# D-Tryptophan

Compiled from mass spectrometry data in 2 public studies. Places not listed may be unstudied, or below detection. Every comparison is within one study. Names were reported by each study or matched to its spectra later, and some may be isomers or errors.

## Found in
  blood plasma (Homo sapiens): 1 study
  liver (Mus musculus): 1 study

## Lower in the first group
  immediately after sprint-interval exercise vs before exercise, in blood plasma of untrained adult men in the sprint-interval exercise arm: 1.7x (n=10)